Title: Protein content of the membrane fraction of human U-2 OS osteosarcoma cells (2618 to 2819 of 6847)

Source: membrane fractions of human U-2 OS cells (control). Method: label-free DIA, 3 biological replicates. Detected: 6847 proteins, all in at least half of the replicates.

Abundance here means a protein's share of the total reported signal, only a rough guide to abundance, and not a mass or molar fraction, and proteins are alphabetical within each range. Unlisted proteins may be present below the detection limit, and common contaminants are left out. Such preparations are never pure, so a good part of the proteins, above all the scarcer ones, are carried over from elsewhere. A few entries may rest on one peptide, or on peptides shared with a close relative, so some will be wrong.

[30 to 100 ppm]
{"Gene": "ABCB10", "Protein": "ATP-binding cassette sub-family B member 10, mitochondrial", "Known location": "mitochondrion"}
{"Gene": "ABCC4", "Protein": "ATP-binding cassette sub-family C member 4", "Known location": "basolateral cell membrane and apical cell membrane"}
{"Gene": "ABHD5", "Protein": "1-acylglycerol-3-phosphate O-acyltransferase ABHD5", "Known location": "cytoplasm and lipid droplet"}
{"Gene": "ACOT13", "Protein": "Acyl-coenzyme A thioesterase 13", "Known location": "cytoplasm and cytosol"}
{"Gene": "ACSF3", "Protein": "Malonate--CoA ligase ACSF3, mitochondrial", "Known location": "mitochondrion"}
{"Gene": "AKR1B1", "Protein": "Aldo-keto reductase family 1 member B1", "Known location": "cytoplasm"}
{"Gene": "AMPD2", "Protein": "AMP deaminase 2", "Known location": ""}
{"Gene": "ANXA3", "Protein": "Annexin A3", "Known location": ""}
{"Gene": "ARFGAP3", "Protein": "ADP-ribosylation factor GTPase-activating protein 3", "Known location": "cytoplasm and Golgi"}
{"Gene": "ARHGAP1", "Protein": "Rho GTPase-activating protein 1", "Known location": "cytoplasm"}
{"Gene": "ARL8A", "Protein": "ADP-ribosylation factor-like protein 8A", "Known location": "late endosome membrane and lysosome"}
{"Gene": "ARMC10", "Protein": "Armadillo repeat-containing protein 10", "Known location": "endoplasmic reticulum and mitochondrion"}
{"Gene": "ASNS", "Protein": "Asparagine synthetase [glutamine-hydrolyzing]", "Known location": ""}
{"Gene": "ATAD1", "Protein": "Outer mitochondrial transmembrane helix translocase", "Known location": "mitochondrion and peroxisome"}
{"Gene": "BAK1", "Protein": "Bcl-2 homologous antagonist/killer", "Known location": "mitochondrion"}
{"Gene": "BET1", "Protein": "BET1 homolog", "Known location": "endoplasmic reticulum and Golgi"}
{"Gene": "C11orf98", "Protein": "Uncharacterized protein C11orf98", "Known location": ""}
{"Gene": "CAAP1", "Protein": "Caspase activity and apoptosis inhibitor 1", "Known location": ""}
{"Gene": "CAV2", "Protein": "Caveolin-2", "Known location": "nucleus and cytoplasm"}
{"Gene": "CCDC22", "Protein": "Coiled-coil domain-containing protein 22", "Known location": "endosome and cytoplasm"}
{"Gene": "CD320", "Protein": "CD320 antigen", "Known location": "cell membrane"}
{"Gene": "CD40", "Protein": "Tumor necrosis factor receptor superfamily member 5", "Known location": "cell membrane and secreted"}
{"Gene": "CD55", "Protein": "Complement decay-accelerating factor", "Known location": "cell membrane and secreted"}
{"Gene": "CDIPT", "Protein": "CDP-diacylglycerol--inositol 3-phosphatidyltransferase", "Known location": "endoplasmic reticulum and cell membrane"}
{"Gene": "CDK7", "Protein": "Cyclin-dependent kinase 7", "Known location": "nucleus and cytoplasm"}
{"Gene": "CERS6", "Protein": "Ceramide synthase 6", "Known location": "endoplasmic reticulum"}
{"Gene": "CHAF1B", "Protein": "Chromatin assembly factor 1 subunit B", "Known location": "nucleus and cytoplasm"}
{"Gene": "CHCHD1", "Protein": "Small ribosomal subunit protein mS37", "Known location": "mitochondrion and nucleus"}
{"Gene": "CKAP2", "Protein": "Cytoskeleton-associated protein 2", "Known location": "cytoplasm and cytoskeleton"}
{"Gene": "CLDND1", "Protein": "Claudin domain-containing protein 1", "Known location": "cell junction and tight junction"}
{"Gene": "CNNM3", "Protein": "Metal transporter CNNM3", "Known location": "cell membrane"}
{"Gene": "COX17", "Protein": "Cytochrome c oxidase copper chaperone", "Known location": "mitochondrion and cytoplasm"}
{"Gene": "CREBBP", "Protein": "CREB-binding protein", "Known location": "cytoplasm and nucleus"}
{"Gene": "CSTB", "Protein": "Cystatin-B", "Known location": "cytoplasm and nucleus"}
{"Gene": "CYB5R1", "Protein": "NADH-cytochrome b5 reductase 1", "Known location": "membrane"}
{"Gene": "DCTN4", "Protein": "Dynactin subunit 4", "Known location": "cytoplasm and cytoskeleton"}
{"Gene": "DGUOK", "Protein": "Deoxyguanosine kinase, mitochondrial", "Known location": "mitochondrion"}
{"Gene": "DHRS13", "Protein": "Dehydrogenase/reductase SDR family member 13", "Known location": "secreted"}
{"Gene": "DHTKD1", "Protein": "2-oxoadipate dehydrogenase complex component E1", "Known location": "mitochondrion"}
{"Gene": "DHX37", "Protein": "Probable ATP-dependent RNA helicase DHX37", "Known location": "nucleus and nucleolus"}
{"Gene": "DNAJA2", "Protein": "DnaJ homolog subfamily A member 2", "Known location": "membrane"}
{"Gene": "DPF2", "Protein": "Zinc finger protein ubi-d4", "Known location": "nucleus and cytoplasm"}
{"Gene": "DPYSL3", "Protein": "Dihydropyrimidinase-related protein 3", "Known location": "cytoplasm and cell projection"}
{"Gene": "DYNLL1", "Protein": "Dynein light chain 1, cytoplasmic", "Known location": "cytoplasm and cytoskeleton"}
{"Gene": "EIF3I", "Protein": "Eukaryotic translation initiation factor 3 subunit I", "Known location": "cytoplasm"}
{"Gene": "EIF3K", "Protein": "Eukaryotic translation initiation factor 3 subunit K", "Known location": "nucleus and cytoplasm"}
{"Gene": "ELOC", "Protein": "Elongin-C", "Known location": "nucleus"}
{"Gene": "EPHB3", "Protein": "Ephrin type-B receptor 3", "Known location": "cell membrane and cell projection"}
{"Gene": "EPS15L1", "Protein": "Epidermal growth factor receptor substrate 15-like 1", "Known location": "cell membrane and nucleus"}
{"Gene": "ERAL1", "Protein": "GTPase Era, mitochondrial", "Known location": "mitochondrion"}
{"Gene": "ERMP1", "Protein": "Endoplasmic reticulum metallopeptidase 1", "Known location": "endoplasmic reticulum"}
{"Gene": "FAM162A", "Protein": "Protein FAM162A", "Known location": "mitochondrion"}
{"Gene": "FHL2", "Protein": "Four and a half LIM domains protein 2", "Known location": "cytoplasm and nucleus"}
{"Gene": "FPGS", "Protein": "Folylpolyglutamate synthase, mitochondrial", "Known location": "mitochondrion and cytoplasm"}
{"Gene": "GALNT14", "Protein": "Polypeptide N-acetylgalactosaminyltransferase 14", "Known location": "Golgi"}
{"Gene": "GATC", "Protein": "Glutamyl-tRNA(Gln) amidotransferase subunit C, mitochondrial", "Known location": "mitochondrion"}
{"Gene": "GBF1", "Protein": "Golgi-specific brefeldin A-resistance guanine nucleotide exchange factor 1", "Known location": "Golgi and endoplasmic reticulum"}
{"Gene": "GDI1", "Protein": "Rab GDP dissociation inhibitor alpha", "Known location": "cytoplasm and Golgi"}
{"Gene": "GEMIN5", "Protein": "Gem-associated protein 5", "Known location": "nucleus and nucleoplasm"}
{"Gene": "GGCX", "Protein": "Vitamin K-dependent gamma-carboxylase", "Known location": "endoplasmic reticulum"}
{"Gene": "GGT7", "Protein": "Glutathione hydrolase 7", "Known location": "membrane"}
{"Gene": "GIGYF2", "Protein": "GRB10-interacting GYF protein 2", "Known location": ""}
{"Gene": "GLOD4", "Protein": "Glyoxalase domain-containing protein 4", "Known location": "mitochondrion"}
{"Gene": "GM2A", "Protein": "Ganglioside GM2 activator", "Known location": "lysosome"}
{"Gene": "GMFG", "Protein": "Glia maturation factor gamma", "Known location": ""}
{"Gene": "GNL2", "Protein": "Nucleolar GTP-binding protein 2", "Known location": "nucleus and nucleolus"}
{"Gene": "GOLGA4", "Protein": "Golgin subfamily A member 4", "Known location": "cytoplasm and Golgi"}
{"Gene": "GOLGA7", "Protein": "Golgin subfamily A member 7", "Known location": "Golgi"}
{"Gene": "GPR107", "Protein": "Protein GPR107", "Known location": "cell membrane and Golgi"}
{"Gene": "GRPEL2", "Protein": "GrpE protein homolog 2, mitochondrial", "Known location": "mitochondrion"}
{"Gene": "GRWD1", "Protein": "Glutamate-rich WD repeat-containing protein 1", "Known location": "nucleus and nucleolus"}
{"Gene": "GSR", "Protein": "Glutathione reductase, mitochondrial", "Known location": "mitochondrion and cytoplasm"}
{"Gene": "H2AZ1/H2AZ2", "Protein": "Histone H2A.Z", "Known location": "nucleus and chromosome"}
{"Gene": "HDAC6", "Protein": "Protein deacetylase HDAC6", "Known location": "cytoplasm and cytoskeleton"}
{"Gene": "HEBP1", "Protein": "Heme-binding protein 1", "Known location": "cytoplasm"}
{"Gene": "HINT1", "Protein": "Adenosine 5'-monophosphoramidase HINT1", "Known location": "cytoplasm and nucleus"}
{"Gene": "HNRNPLL", "Protein": "Heterogeneous nuclear ribonucleoprotein L-like", "Known location": ""}
{"Gene": "HSPA12A", "Protein": "Heat shock 70 kDa protein 12A", "Known location": "cytoplasm and nucleus"}
{"Gene": "HSPBP1", "Protein": "Hsp70-binding protein 1", "Known location": ""}
{"Gene": "INTS13", "Protein": "Integrator complex subunit 13", "Known location": "nucleus and cytoplasm"}
{"Gene": "ISCU", "Protein": "Iron-sulfur cluster assembly enzyme ISCU", "Known location": "mitochondrion and cytoplasm"}
{"Gene": "KDELR1", "Protein": "ER lumen protein-retaining receptor 1", "Known location": "Golgi and cytoplasmic vesicle"}
{"Gene": "LARS2", "Protein": "Leucine--tRNA ligase, mitochondrial", "Known location": "mitochondrion"}
{"Gene": "LIMS1", "Protein": "LIM and senescent cell antigen-like-containing domain protein 1", "Known location": "cell junction and focal adhesion"}
{"Gene": "LLPH", "Protein": "Protein LLP homolog", "Known location": "nucleus and nucleolus"}
{"Gene": "LNPK", "Protein": "Endoplasmic reticulum junction formation protein lunapark", "Known location": "endoplasmic reticulum"}
{"Gene": "LRRC57", "Protein": "Leucine-rich repeat-containing protein 57", "Known location": "membrane"}
{"Gene": "LRRC8A", "Protein": "Volume-regulated anion channel subunit LRRC8A", "Known location": "cell membrane and lysosome"}
{"Gene": "LSM1", "Protein": "U6 snRNA-associated Sm-like protein LSm1", "Known location": "cytoplasm and p-body"}
{"Gene": "LSM7", "Protein": "U6 snRNA-associated Sm-like protein LSm7", "Known location": "nucleus"}
{"Gene": "LTN1", "Protein": "E3 ubiquitin-protein ligase listerin", "Known location": "cytoplasm and cytosol"}
{"Gene": "LUC7L", "Protein": "Putative RNA-binding protein Luc7-like 1", "Known location": ""}
{"Gene": "LYRM4", "Protein": "LYR motif-containing protein 4", "Known location": "mitochondrion and nucleus"}
{"Gene": "MAN2B1", "Protein": "Lysosomal alpha-mannosidase", "Known location": "lysosome"}
{"Gene": "MAP1B", "Protein": "Microtubule-associated protein 1B", "Known location": "cytoplasm and cytoskeleton"}
{"Gene": "MBD2", "Protein": "Methyl-CpG-binding domain protein 2", "Known location": "nucleus and chromosome"}
{"Gene": "MED23", "Protein": "Mediator of RNA polymerase II transcription subunit 23", "Known location": "nucleus"}
{"Gene": "MED4", "Protein": "Mediator of RNA polymerase II transcription subunit 4", "Known location": "nucleus"}
{"Gene": "METTL15", "Protein": "12S rRNA N(4)-cytidine methyltransferase METTL15", "Known location": "mitochondrion"}
{"Gene": "MICAL2", "Protein": "[F-actin]-monooxygenase MICAL2", "Known location": "nucleus and cytoplasm"}
{"Gene": "MIGA2", "Protein": "Mitoguardin 2", "Known location": "mitochondrion"}
{"Gene": "MOSPD2", "Protein": "Motile sperm domain-containing protein 2", "Known location": "endoplasmic reticulum"}
{"Gene": "MRPL54", "Protein": "Large ribosomal subunit protein mL54", "Known location": "mitochondrion"}
{"Gene": "MTOR", "Protein": "Serine/threonine-protein kinase mTOR", "Known location": "lysosome and endoplasmic reticulum"}
{"Gene": "NDUFB8", "Protein": "NADH dehydrogenase [ubiquinone] 1 beta subcomplex subunit 8, mitochondrial", "Known location": "mitochondrion"}
{"Gene": "NIBAN2", "Protein": "Protein Niban 2", "Known location": "cytoplasm and cytosol"}
{"Gene": "NT5C3A", "Protein": "Cytosolic 5'-nucleotidase 3A", "Known location": "cytoplasm and endoplasmic reticulum"}
{"Gene": "NUDT5", "Protein": "ADP-sugar pyrophosphatase", "Known location": "nucleus"}
{"Gene": "NUP88", "Protein": "Nuclear pore complex protein Nup88", "Known location": "nucleus and nuclear pore complex"}
{"Gene": "NUTF2", "Protein": "Nuclear transport factor 2", "Known location": "cytoplasm and cytosol"}
{"Gene": "OGT", "Protein": "UDP-N-acetylglucosamine--peptide N-acetylglucosaminyltransferase 110 kDa subunit", "Known location": "nucleus and cytoplasm"}
{"Gene": "OPA3", "Protein": "Optic atrophy 3 protein", "Known location": "mitochondrion"}
{"Gene": "OS9", "Protein": "Protein OS-9", "Known location": "endoplasmic reticulum"}
{"Gene": "OTUB1", "Protein": "Ubiquitin thioesterase OTUB1", "Known location": "cytoplasm"}
{"Gene": "PACSIN3", "Protein": "Protein kinase C and casein kinase substrate in neurons protein 3", "Known location": "cytoplasm and cell membrane"}
{"Gene": "PAGE2B/PAGE2", "Protein": "Putative G antigen family E member 3", "Known location": ""}
{"Gene": "PARN", "Protein": "Poly(A)-specific ribonuclease PARN", "Known location": "nucleus and cytoplasm"}
{"Gene": "PCDHB16", "Protein": "Protocadherin beta-16", "Known location": "membrane"}
{"Gene": "PFKM", "Protein": "ATP-dependent 6-phosphofructokinase, muscle type", "Known location": "cytoplasm"}
{"Gene": "PIEZO1", "Protein": "Piezo-type mechanosensitive ion channel component 1", "Known location": "endoplasmic reticulum and cell membrane"}
{"Gene": "PLEKHO2", "Protein": "Pleckstrin homology domain-containing family O member 2", "Known location": ""}
{"Gene": "PLIN2", "Protein": "Perilipin-2", "Known location": "membrane and lipid droplet"}
{"Gene": "PLRG1", "Protein": "Pleiotropic regulator 1", "Known location": "nucleus"}
{"Gene": "POGZ", "Protein": "Pogo transposable element with ZNF domain", "Known location": "nucleus and chromosome"}
{"Gene": "POLD1", "Protein": "DNA polymerase delta catalytic subunit", "Known location": "nucleus"}
{"Gene": "POLG2", "Protein": "DNA polymerase subunit gamma-2", "Known location": "mitochondrion"}
{"Gene": "POMGNT2", "Protein": "Protein O-linked-mannose beta-1,4-N-acetylglucosaminyltransferase 2", "Known location": "endoplasmic reticulum"}
{"Gene": "PPFIBP1", "Protein": "Liprin-beta-1", "Known location": "cytoplasm and cell cortex"}
{"Gene": "PPP1R14C", "Protein": "Protein phosphatase 1 regulatory subunit 14C", "Known location": "cytoplasm and membrane"}
{"Gene": "PPP1R8", "Protein": "Nuclear inhibitor of protein phosphatase 1", "Known location": "nucleus and cytoplasm"}
{"Gene": "PPT2", "Protein": "Lysosomal thioesterase PPT2", "Known location": "lysosome"}
{"Gene": "PPWD1", "Protein": "Peptidylprolyl isomerase domain and WD repeat-containing protein 1", "Known location": "nucleus"}
{"Gene": "PRIM2", "Protein": "DNA primase large subunit", "Known location": ""}
{"Gene": "PRKAG1", "Protein": "5'-AMP-activated protein kinase subunit gamma-1", "Known location": ""}
{"Gene": "PRKRA", "Protein": "Interferon-inducible double-stranded RNA-dependent protein kinase activator A", "Known location": "cytoplasm and perinuclear region"}
{"Gene": "PRPF38B", "Protein": "Pre-mRNA-splicing factor 38B", "Known location": "nucleus"}
{"Gene": "PSMC4", "Protein": "26S proteasome regulatory subunit 6B", "Known location": "cytoplasm and nucleus"}
{"Gene": "PTPN23", "Protein": "Tyrosine-protein phosphatase non-receptor type 23", "Known location": "nucleus and cytoplasm"}
{"Gene": "PYHIN1", "Protein": "Pyrin and HIN domain-containing protein 1", "Known location": "nucleus and nucleoplasm"}
{"Gene": "QRICH1", "Protein": "Transcriptional regulator QRICH1", "Known location": "nucleus and cytoplasm"}
{"Gene": "RAB11FIP2", "Protein": "Rab11 family-interacting protein 2", "Known location": "cell projection and phagocytic cup"}
{"Gene": "RAB29", "Protein": "Ras-related protein Rab-7L1", "Known location": "cell membrane and cytoplasm"}
{"Gene": "RABL6", "Protein": "Rab-like protein 6", "Known location": "cytoplasm and nucleus"}
{"Gene": "RBM19", "Protein": "Probable RNA-binding protein 19", "Known location": "nucleus and nucleolus"}
{"Gene": "RBM26", "Protein": "RNA-binding protein 26", "Known location": ""}
{"Gene": "RBM27", "Protein": "RNA-binding protein 27", "Known location": "cytoplasm and nucleus"}
{"Gene": "RFC3", "Protein": "Replication factor C subunit 3", "Known location": "nucleus"}
{"Gene": "RPTOR", "Protein": "Regulatory-associated protein of mTOR", "Known location": "lysosome and cytoplasm"}
{"Gene": "RPUSD3", "Protein": "Mitochondrial mRNA pseudouridine synthase RPUSD3", "Known location": "mitochondrion"}
{"Gene": "RRP1", "Protein": "Ribosomal RNA processing protein 1 homolog A", "Known location": "nucleus and nucleolus"}
{"Gene": "RRP1B", "Protein": "Ribosomal RNA processing protein 1 homolog B", "Known location": "nucleus and nucleolus"}
{"Gene": "RTCA", "Protein": "RNA 3'-terminal phosphate cyclase", "Known location": "nucleus and nucleoplasm"}
{"Gene": "RTN4IP1", "Protein": "NAD(P)H oxidoreductase RTN4IP1, mitochondrial", "Known location": "mitochondrion"}
{"Gene": "SEC24B", "Protein": "Protein transport protein Sec24B", "Known location": "cytoplasmic vesicle and copii-coated vesicle membrane"}
{"Gene": "SEMA4C", "Protein": "Semaphorin-4C", "Known location": "postsynaptic density membrane and cytoplasmic vesicle"}
{"Gene": "SLC1A3", "Protein": "Excitatory amino acid transporter 1", "Known location": "cell membrane"}
{"Gene": "SLC25A19", "Protein": "Mitochondrial thiamine pyrophosphate carrier", "Known location": "mitochondrion"}
{"Gene": "SLC30A5", "Protein": "Proton-coupled zinc antiporter SLC30A5", "Known location": "Golgi and cytoplasmic vesicle"}
{"Gene": "SLC4A1AP", "Protein": "Kanadaptin", "Known location": "nucleus and cytoplasm"}
{"Gene": "SLC5A7", "Protein": "High affinity choline transporter 1", "Known location": "presynaptic cell membrane and cell projection"}
{"Gene": "SLC67A1", "Protein": "Solute carrier family 67 member A1", "Known location": "apical cell membrane"}
{"Gene": "SLC6A6", "Protein": "Sodium- and chloride-dependent taurine transporter", "Known location": "cell membrane"}
{"Gene": "SLC6A9", "Protein": "Sodium- and chloride-dependent glycine transporter 1", "Known location": "cell membrane"}
{"Gene": "SLC7A6", "Protein": "Y+L amino acid transporter 2", "Known location": "cell membrane"}
{"Gene": "SMIM11", "Protein": "Small integral membrane protein 11", "Known location": "membrane"}
{"Gene": "SMIM20", "Protein": "Small integral membrane protein 20", "Known location": "mitochondrion and secreted"}
{"Gene": "SNX1", "Protein": "Sorting nexin-1", "Known location": "endosome membrane and Golgi"}
{"Gene": "SNX5", "Protein": "Sorting nexin-5", "Known location": "endosome and early endosome"}
{"Gene": "SNX8", "Protein": "Sorting nexin-8", "Known location": "early endosome membrane"}
{"Gene": "SORBS1", "Protein": "Sorbin and SH3 domain-containing protein 1", "Known location": "cell junction and adherens junction"}
{"Gene": "SPANXB1", "Protein": "Sperm protein associated with the nucleus on the X chromosome B1", "Known location": "cytoplasm and nucleus"}
{"Gene": "SPATS2L", "Protein": "SPATS2-like protein", "Known location": "cytoplasm and nucleus"}
{"Gene": "SPG21", "Protein": "Maspardin", "Known location": "cytoplasm and cytosol"}
{"Gene": "SPNS1", "Protein": "Protein spinster homolog 1", "Known location": "lysosome and mitochondrion"}
{"Gene": "SPRED3", "Protein": "Sprouty-related, EVH1 domain-containing protein 3", "Known location": "cell membrane"}
{"Gene": "SPRYD7", "Protein": "SPRY domain-containing protein 7", "Known location": ""}
{"Gene": "STAMBP", "Protein": "STAM-binding protein", "Known location": "nucleus and membrane"}
{"Gene": "STX4", "Protein": "Syntaxin-4", "Known location": "cell membrane and cell projection"}
{"Gene": "STXBP1", "Protein": "Syntaxin-binding protein 1", "Known location": "cytoplasm and cytosol"}
{"Gene": "SYTL4", "Protein": "Synaptotagmin-like protein 4", "Known location": "membrane and cell membrane"}
{"Gene": "TATDN1", "Protein": "Deoxyribonuclease TATDN1", "Known location": "nucleus"}
{"Gene": "TELO2", "Protein": "Telomere length regulation protein TEL2 homolog", "Known location": "cytoplasm and membrane"}
{"Gene": "TENM2", "Protein": "Teneurin-2", "Known location": "cell membrane and presynaptic cell membrane"}
{"Gene": "TLCD4", "Protein": "TLC domain-containing protein 4", "Known location": "membrane"}
{"Gene": "TMBIM1", "Protein": "Protein lifeguard 3", "Known location": "membrane and lysosome"}
{"Gene": "TMEM192", "Protein": "Transmembrane protein 192", "Known location": "lysosome and late endosome"}
{"Gene": "TPST2", "Protein": "Protein-tyrosine sulfotransferase 2", "Known location": "Golgi"}
{"Gene": "UBE2K", "Protein": "Ubiquitin-conjugating enzyme E2 K", "Known location": "cytoplasm"}
{"Gene": "UBQLN1", "Protein": "Ubiquilin-1", "Known location": "cytoplasm and nucleus"}
{"Gene": "UGGT2", "Protein": "UDP-glucose:glycoprotein glucosyltransferase 2", "Known location": "endoplasmic reticulum"}
{"Gene": "USP14", "Protein": "Ubiquitin carboxyl-terminal hydrolase 14", "Known location": "cytoplasm and cell membrane"}
{"Gene": "UTP18", "Protein": "U3 small nucleolar RNA-associated protein 18 homolog", "Known location": "nucleus and nucleolus"}
{"Gene": "VPS26A", "Protein": "Vacuolar protein sorting-associated protein 26A", "Known location": "cytoplasm and endosome membrane"}
{"Gene": "WBP11", "Protein": "WW domain-binding protein 11", "Known location": "nucleus and cytoplasm"}
{"Gene": "WDR74", "Protein": "WD repeat-containing protein 74", "Known location": "nucleus and nucleolus"}
{"Gene": "WIZ", "Protein": "Protein Wiz", "Known location": "nucleus"}
{"Gene": "WLS", "Protein": "Protein wntless homolog", "Known location": "Golgi and cytoplasmic vesicle membrane"}
{"Gene": "WWP2", "Protein": "NEDD4-like E3 ubiquitin-protein ligase WWP2", "Known location": "nucleus"}
{"Gene": "YKT6", "Protein": "Synaptobrevin homolog YKT6", "Known location": "cytoplasm and cytosol"}
{"Gene": "ZC3H14", "Protein": "Zinc finger CCCH domain-containing protein 14", "Known location": "nucleus and cytoplasm"}
{"Gene": "ZNF160", "Protein": "Zinc finger protein 160", "Known location": "nucleus"}
{"Gene": "ZRANB3", "Protein": "DNA annealing helicase and endonuclease ZRANB3", "Known location": "nucleus and chromosome"}